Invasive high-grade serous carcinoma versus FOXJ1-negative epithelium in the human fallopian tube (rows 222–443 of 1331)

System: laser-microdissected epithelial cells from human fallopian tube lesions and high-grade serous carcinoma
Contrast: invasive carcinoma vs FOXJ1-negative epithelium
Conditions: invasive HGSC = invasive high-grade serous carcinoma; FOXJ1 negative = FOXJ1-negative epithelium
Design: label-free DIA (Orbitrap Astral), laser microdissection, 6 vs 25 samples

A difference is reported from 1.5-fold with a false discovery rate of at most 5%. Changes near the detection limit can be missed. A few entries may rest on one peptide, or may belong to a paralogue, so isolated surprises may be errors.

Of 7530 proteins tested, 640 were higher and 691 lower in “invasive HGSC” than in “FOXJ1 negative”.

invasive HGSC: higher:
Small ubiquitin-related modifier 1 (SUMO1): 2.3-fold, 6/6 agree; Transmembrane protein 230 (TMEM230): 2.3-fold, 6/6 agree; NudC domain-containing protein 1 (NUDCD1): 2.3-fold, 6/6 agree; Protein kinase C and casein kinase substrate in neurons protein 3 (PACSIN3): 2.3-fold, 5/6 agree; Biglycan (BGN): 2.3-fold, 5/6 agree; Calcium load-activated calcium channel (TMCO1): 2.3-fold, 6/6 agree; Protein Hikeshi (HIKESHI): 2.3-fold, 6/6 agree; Protein CMSS1 (CMSS1): 2.2-fold, 6/6 agree; Nucleolar protein 4-like (NOL4L): 2.2-fold, 6/6 agree; Probable ATP-dependent RNA helicase DDX47 (DDX47): 2.2-fold, 6/6 agree; Serine hydroxymethyltransferase, mitochondrial (SHMT2): 2.2-fold, 6/6 agree; Caldesmon (CALD1): 2.2-fold, 6/6 agree; HLA class I histocompatibility antigen, alpha chain G (HLA-G): 2.2-fold, 3/3 agree; Plasma protease C1 inhibitor (SERPING1): 2.2-fold, 6/6 agree; Prothymosin alpha (PTMA): 2.2-fold, 5/6 agree.
U3 small nucleolar RNA-associated protein 25 homolog (UTP25): 2.2-fold, 6/6 agree; 5'-3' exonuclease PLD3 (PLD3): 2.2-fold, 6/6 agree; PDZ and LIM domain protein 7 (PDLIM7): 2.2-fold, 6/6 agree; Progranulin (GRN): 2.2-fold, 6/6 agree; Histone chaperone ASF1A (ASF1A): 2.2-fold, 5/5 agree; Heat shock factor protein 1 (HSF1): 2.2-fold, 6/6 agree; Probable ATP-dependent RNA helicase DDX52 (DDX52): 2.2-fold, 6/6 agree; Porimin (TMEM123): 2.2-fold, 6/6 agree; SWI/SNF complex subunit SMARCC1 (SMARCC1): 2.2-fold, 6/6 agree; Solute carrier family 2, facilitated glucose transporter member 1 (SLC2A1): 2.2-fold, 5/6 agree; DCN1-like protein 5 (DCUN1D5): 2.2-fold, 6/6 agree; Y-box-binding protein 1 (YBX1): 2.2-fold, 6/6 agree; U3 small nucleolar RNA-associated protein 15 homolog (UTP15): 2.1-fold, 6/6 agree; Kinesin-like protein KIF1A (KIF1A): 2.1-fold, 6/6 agree; U3 small nucleolar RNA-associated protein 4 homolog (UTP4): 2.1-fold, 6/6 agree.
28S rRNA (cytosine(4447)-C(5))-methyltransferase (NOP2): 2.1-fold, 6/6 agree; Bcl-2 homologous antagonist/killer (BAK1): 2.1-fold, 6/6 agree; Mucin-16 (MUC16): 2.1-fold, 5/6 agree; BTB/POZ domain-containing protein KCTD15 (KCTD15): 2.1-fold, 4/4 agree; Deoxyribonuclease-2-alpha (DNASE2): 2.1-fold, 6/6 agree; Fibronectin (FN1): 2.1-fold, 5/6 agree; Procollagen galactosyltransferase 1 (COLGALT1): 2.1-fold, 6/6 agree; FAST kinase domain-containing protein 2, mitochondrial (FASTKD2): 2.1-fold, 6/6 agree; WD repeat-containing protein 43 (WDR43): 2.1-fold, 6/6 agree; Acireductone dioxygenase (ADI1): 2.1-fold, 6/6 agree; Mitochondrial genome maintenance exonuclease 1 (MGME1): 2.1-fold, 6/6 agree; Astrocytic phosphoprotein PEA-15 (PEA15): 2.1-fold, 6/6 agree; GPI-anchor transamidase component PIGU (PIGU): 2.1-fold, 6/6 agree; Dipeptidyl peptidase 3 (DPP3): 2.1-fold, 5/6 agree; Protein AATF (AATF): 2.1-fold, 6/6 agree.
Acyl-coenzyme A diphosphatase NUDT19 (NUDT19): 2.1-fold, 6/6 agree; Ribosome biogenesis protein WDR12 (WDR12): 2.1-fold, 6/6 agree; OCIA domain-containing protein 2 (OCIAD2): 2.1-fold, 6/6 agree; Monocarboxylate transporter 1 (SLC16A1): 2.1-fold, 5/5 agree; Protein RCC2 (RCC2): 2.1-fold, 6/6 agree; Kinetochore-associated protein 1 (KNTC1): 2.1-fold, 6/6 agree; Aspartate--tRNA ligase, mitochondrial (DARS2): 2.1-fold, 6/6 agree; ATP-dependent RNA helicase DDX50 (DDX50): 2.1-fold, 6/6 agree; Probable ATP-dependent RNA helicase DHX35 (DHX35): 2.1-fold, 6/6 agree; Lysine-rich nucleolar protein 1 (KNOP1): 2.1-fold, 6/6 agree; RRP15-like protein (RRP15): 2.1-fold, 6/6 agree; U3 small nucleolar ribonucleoprotein protein IMP3 (IMP3): 2.1-fold, 6/6 agree; Procollagen-lysine,2-oxoglutarate 5-dioxygenase 1 (PLOD1): 2.1-fold, 5/6 agree; Ribosome biogenesis protein BOP1 (BOP1): 2.1-fold, 6/6 agree; Zinc finger protein 281 (ZNF281): 2.1-fold, 6/6 agree.
Neuroguidin (NGDN): 2.1-fold, 6/6 agree; ATP-dependent RNA helicase SUPV3L1, mitochondrial (SUPV3L1): 2.1-fold, 6/6 agree; Signal transducer and activator of transcription 1-alpha/beta (STAT1): 2.1-fold, 5/6 agree; mRNA cap guanine-N(7) methyltransferase (RNMT): 2.1-fold, 6/6 agree; tRNA methyltransferase 10 homolog C (TRMT10C): 2-fold, 6/6 agree; Transmembrane protein 65 (TMEM65): 2-fold, 6/6 agree; Ribonuclease P protein subunit p30 (RPP30): 2-fold, 6/6 agree; Matrix Gla protein (MGP): 2-fold, 5/5 agree; Jupiter microtubule associated homolog 1 (JPT1): 2-fold, 6/6 agree; DNA mismatch repair protein Msh6 (MSH6): 2-fold, 6/6 agree; 5-taurinomethyluridine-[tRNA] synthase subunit GTPB3, mitochondrial (GTPBP3): 2-fold, 6/6 agree; Mitochondrial thiamine pyrophosphate carrier (SLC25A19): 2-fold, 6/6 agree; Nucleolar protein 58 (NOP58): 2-fold, 6/6 agree; Alkaline phosphatase, tissue-nonspecific isozyme (ALPL): 2-fold, 5/6 agree; RNA-binding protein 34 (RBM34): 2-fold, 6/6 agree.
CCAAT/enhancer-binding protein zeta (CEBPZ): 2-fold, 6/6 agree; Mitochondrial antiviral-signaling protein (MAVS): 2-fold, 6/6 agree; Mitochondrial import receptor subunit TOM7 homolog (TOMM7): 2-fold, 6/6 agree; F-box-like/WD repeat-containing protein TBL1X (TBL1X): 2-fold, 6/6 agree; Cytochrome c oxidase assembly protein COX20, mitochondrial (COX20): 2-fold, 6/6 agree; 60S ribosome subunit biogenesis protein NIP7 homolog (NIP7): 2-fold, 6/6 agree; Adipose-secreted signaling protein (ADISSP): 2-fold, 6/6 agree; Cytotoxic granule associated RNA binding protein TIA1 (TIA1): 2-fold, 6/6 agree; WD repeat-containing protein 3 (WDR3): 2-fold, 6/6 agree; General transcription factor II-I (GTF2I): 2-fold, 5/6 agree; Protein RRP5 homolog (PDCD11): 2-fold, 6/6 agree; Ribosomal oxygenase 2 (RIOX2): 2-fold, 5/6 agree; Cyclin-dependent kinase 2 (CDK2): 2-fold, 5/6 agree; Multifunctional protein CAD (CAD): 2-fold, 6/6 agree; 10 kDa heat shock protein, mitochondrial (HSPE1): 2-fold, 6/6 agree.
Polycomb group RING finger protein 2 (PCGF2): 2-fold, 6/6 agree; Unhealthy ribosome biogenesis protein 2 homolog (URB2): 2-fold, 6/6 agree; Protein HGH1 homolog (HGH1): 2-fold, 6/6 agree; Probable ATP-dependent RNA helicase DDX10 (DDX10): 2-fold, 6/6 agree; Nucleolin (NCL): 2-fold, 6/6 agree; RNA-binding protein 42 (RBM42): 2-fold, 6/6 agree; Reticulocalbin-3 (RCN3): 2-fold, 5/6 agree; SRSF protein kinase 1 (SRPK1): 2-fold, 6/6 agree; Chloride intracellular channel protein 4 (CLIC4): 2-fold, 6/6 agree; BolA-like protein 2 (BOLA2): 2-fold, 6/6 agree; Metastasis-associated protein MTA3 (MTA3): 1.9-fold, 6/6 agree; Nucleus accumbens-associated protein 1 (NACC1): 1.9-fold, 6/6 agree; CUGBP Elav-like family member 1 (CELF1): 1.9-fold, 6/6 agree; Putative heat shock protein HSP 90-beta 2 (HSP90AB2P): 1.9-fold, 6/6 agree; BEN domain-containing protein 3 (BEND3): 1.9-fold, 6/6 agree.
G patch domain-containing protein 1 (GPATCH1): 1.9-fold, 6/6 agree; HEAT repeat-containing protein 1 (HEATR1): 1.9-fold, 6/6 agree; Polyribonucleotide nucleotidyltransferase 1, mitochondrial (PNPT1): 1.9-fold, 6/6 agree; Nucleolar protein 11 (NOL11): 1.9-fold, 6/6 agree; Inosine triphosphate pyrophosphatase (ITPA): 1.9-fold, 5/6 agree; Liprin-beta-1 (PPFIBP1): 1.9-fold, 6/6 agree.

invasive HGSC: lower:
Nidogen-1 (NID1): 2.7-fold, 5/6 agree; Galectin-9 (LGALS9): 2.6-fold, 6/6 agree; Cytosolic non-specific dipeptidase (CNDP2): 2.6-fold, 6/6 agree; Bifunctional epoxide hydrolase 2 (EPHX2): 2.6-fold, 4/5 agree; Kinesin-like protein KIF13B (KIF13B): 2.6-fold, 6/6 agree; Major vault protein (MVP): 2.6-fold, 5/6 agree; GTPase HRas (HRAS): 2.6-fold, 5/5 agree; Centrosomal protein of 135 kDa (CEP135): 2.6-fold, 6/6 agree; Lysophosphatidylcholine acyltransferase 2 (LPCAT2): 2.6-fold, 6/6 agree; Kinesin-like protein KIF21A (KIF21A): 2.6-fold, 6/6 agree; PDZ and LIM domain protein 5 (PDLIM5): 2.6-fold, 6/6 agree; Tensin-2 (TNS2): 2.6-fold, 6/6 agree; Occludin (OCLN): 2.6-fold, 6/6 agree; Cell adhesion molecule 1 (CADM1): 2.6-fold, 6/6 agree; Protein DPCD (DPCD): 2.6-fold, 6/6 agree; E3 ubiquitin ligase TRAF3IP2 (TRAF3IP2): 2.5-fold, 4/4 agree; EF-hand domain-containing protein 1 (EFHC1): 2.5-fold, 5/5 agree; Cytoplasmic dynein 2 light intermediate chain 1 (DYNC2LI1): 2.5-fold, 4/4 agree; Tetraspanin-15 (TSPAN15): 2.5-fold, 6/6 agree.
Tight junction protein ZO-3 (TJP3): 2.5-fold, 6/6 agree; Sorbin and SH3 domain-containing protein 2 (SORBS2): 2.5-fold, 5/5 agree; Myristoylated alanine-rich C-kinase substrate (MARCKS): 2.5-fold, 6/6 agree; Serine/threonine-protein kinase WNK2 (WNK2): 2.5-fold, 5/5 agree; Transcription elongation factor A protein-like 5 (TCEAL5/TCEAL6/TCEAL3): 2.5-fold, 6/6 agree; Tubulin beta-4B chain (TUBB4B): 2.5-fold, 5/6 agree; BTB/POZ domain-containing protein KCTD12 (KCTD12): 2.5-fold, 5/6 agree; Dol-P-Man:Man(7)GlcNAc(2)-PP-Dol alpha-1,6-mannosyltransferase (ALG12): 2.5-fold, 5/5 agree; Protein POF1B (POF1B): 2.5-fold, 5/5 agree; Fatty-acid amide hydrolase 1 (FAAH): 2.5-fold, 6/6 agree; Aldehyde dehydrogenase, dimeric NADP-preferring (ALDH3A1): 2.5-fold, 5/5 agree; BRI3-binding protein (BRI3BP): 2.4-fold, 6/6 agree; Synaptotagmin-like protein 1 (SYTL1): 2.4-fold, 5/5 agree; Phenazine biosynthesis-like domain-containing protein (PBLD): 2.4-fold, 5/6 agree; Intraflagellar transport protein 74 homolog (IFT74): 2.4-fold, 6/6 agree; Intraflagellar transport protein 70B (IFT70B): 2.4-fold, 5/5 agree; Coronin-7 (CORO7): 2.4-fold, 6/6 agree; Calpastatin (CAST): 2.4-fold, 6/6 agree; Active breakpoint cluster region-related protein (ABR): 2.4-fold, 5/5 agree.
PRKCA-binding protein (PICK1): 2.4-fold, 6/6 agree; Plakophilin-2 (PKP2): 2.4-fold, 6/6 agree; Histone H1.2 (H1-2): 2.4-fold, 6/6 agree; Cell cycle control protein 50B (TMEM30B): 2.4-fold, 5/5 agree; Coiled-coil domain-containing protein 170 (CCDC170): 2.4-fold, 4/4 agree; Intraflagellar transport protein 172 homolog (IFT172): 2.4-fold, 6/6 agree; Sortilin-related receptor (SORL1): 2.4-fold, 6/6 agree; AMP deaminase 3 (AMPD3): 2.4-fold, 6/6 agree; Zinc finger FYVE domain-containing protein 16 (ZFYVE16): 2.4-fold, 6/6 agree; Cold-inducible RNA-binding protein (CIRBP): 2.3-fold, 6/6 agree; Dihydropyrimidinase-related protein 2 (DPYSL2): 2.3-fold, 5/6 agree; V-type proton ATPase 116 kDa subunit a 3 (TCIRG1): 2.3-fold, 5/5 agree; Intraflagellar transport protein 81 homolog (IFT81): 2.3-fold, 6/6 agree; Receptor-type tyrosine-protein phosphatase C (PTPRC): 2.3-fold, 5/6 agree; DNA damage-binding protein 2 (DDB2): 2.3-fold, 5/5 agree; Sperm-associated antigen 1 (SPAG1): 2.3-fold, 6/6 agree; Receptor expression-enhancing protein 5 (REEP5): 2.3-fold, 6/6 agree; Band 4.1-like protein 4B (EPB41L4B): 2.3-fold, 5/5 agree; SWI/SNF-related matrix-associated actin-dependent regulator of chromatin subfamily A member 2 (SMARCA2): 2.3-fold, 6/6 agree.
Serpin B6 (SERPINB6): 2.3-fold, 6/6 agree; Bridging integrator 3 (BIN3): 2.3-fold, 6/6 agree; Intraflagellar transport protein 56 (IFT56): 2.3-fold, 6/6 agree; Phospholipid-transporting ATPase IC (ATP8B1): 2.3-fold, 5/5 agree; Erlin-2 (ERLIN2): 2.3-fold, 6/6 agree; Tissue alpha-L-fucosidase (FUCA1): 2.3-fold, 5/6 agree; Cilia- and flagella-associated protein 57 (CFAP57): 2.3-fold, 2/2 agree; Microsomal glutathione S-transferase 2 (MGST2): 2.3-fold, 6/6 agree; Zinc finger C2HC domain-containing protein 1A (ZC2HC1A): 2.3-fold, 6/6 agree; PTB domain-containing engulfment adapter protein 1 (GULP1): 2.3-fold, 3/3 agree; Isochorismatase domain-containing protein 1 (ISOC1): 2.3-fold, 6/6 agree; Sialate O-acetylesterase (SIAE): 2.3-fold, 6/6 agree; Intraflagellar transport protein 70A (IFT70A): 2.3-fold, 6/6 agree; Disks large homolog 3 (DLG3): 2.3-fold, 6/6 agree; Tripartite motif-containing protein 2 (TRIM2): 2.3-fold, 6/6 agree; NADH-cytochrome b5 reductase 1 (CYB5R1): 2.3-fold, 6/6 agree; Cytochrome c oxidase subunit NDUFA4 (NDUFA4): 2.3-fold, 5/6 agree; DnaJ homolog subfamily A member 4 (DNAJA4): 2.3-fold, 5/5 agree; Choline dehydrogenase, mitochondrial (CHDH): 2.3-fold, 5/6 agree.
Arylamine N-acetyltransferase 1 (NAT1): 2.3-fold, 5/6 agree; Rho GTPase-activating protein 26 (ARHGAP26): 2.3-fold, 5/6 agree; Lamin-B2 (LMNB2): 2.3-fold, 6/6 agree; B9 domain-containing protein 1 (B9D1): 2.3-fold, 6/6 agree; Endoplasmic reticulum aminopeptidase 1 (ERAP1): 2.3-fold, 5/6 agree; Ankyrin-3 (ANK3): 2.3-fold, 6/6 agree; Inositol 1,4,5-trisphosphate-gated calcium channel ITPR2 (ITPR2): 2.2-fold, 5/6 agree; Tumor necrosis factor receptor type 1-associated DEATH domain protein (TRADD): 2.2-fold, 6/6 agree; Single Ig IL-1-related receptor (SIGIRR): 2.2-fold, 5/5 agree; Leukocyte receptor cluster member 9 (LENG9): 2.2-fold, 5/5 agree; Endonuclease G, mitochondrial (ENDOG): 2.2-fold, 6/6 agree; LIM and calponin homology domains-containing protein 1 (LIMCH1): 2.2-fold, 5/6 agree; Intraflagellar transport protein 122 homolog (IFT122): 2.2-fold, 6/6 agree; BLOC-1-related complex subunit 6 (BORCS6): 2.2-fold, 5/5 agree; WW domain-binding protein 2 (WBP2): 2.2-fold, 6/6 agree; Intraflagellar transport protein 52 homolog (IFT52): 2.2-fold, 6/6 agree; Mitotic-spindle organizing protein 1 (MZT1): 2.2-fold, 5/5 agree; ASNSD1 upstream open reading frame protein (ASDURF): 2.2-fold, 6/6 agree; Enkurin domain-containing protein 1 (ENKD1): 2.2-fold, 4/4 agree.
Flotillin-2 (FLOT2): 2.2-fold, 6/6 agree; GTPase IMAP family member 4 (GIMAP4): 2.2-fold, 4/5 agree; Heat shock factor-binding protein 1 (HSBP1): 2.2-fold, 6/6 agree; Intraflagellar transport protein 88 homolog (IFT88): 2.2-fold, 5/5 agree; Nucleoside diphosphate kinase homolog 7 (NME7): 2.2-fold, 6/6 agree; Annexin A5 (ANXA5): 2.2-fold, 6/6 agree; Nuclear factor NF-kappa-B p105 subunit (NFKB1): 2.2-fold, 6/6 agree; ADP-ribosylation factor-binding protein GGA3 (GGA3): 2.2-fold, 3/3 agree; Creatine kinase B-type (CKB): 2.2-fold, 6/6 agree; Alpha-1,3/1,6-mannosyltransferase ALG2 (ALG2): 2.2-fold, 5/6 agree; Peptidyl-prolyl cis-trans isomerase FKBP11 (FKBP11): 2.2-fold, 6/6 agree; Long-chain-fatty-acid--CoA ligase 5 (ACSL5): 2.2-fold, 5/5 agree; Dehydrogenase/reductase SDR family member 6 (BDH2): 2.2-fold, 6/6 agree; Transcriptional activator protein Pur-alpha (PURA): 2.2-fold, 6/6 agree; Oxysterol-binding protein-related protein 5 (OSBPL5): 2.1-fold, 5/5 agree; N-acetylgalactosaminyltransferase 7 (GALNT7): 2.1-fold, 6/6 agree.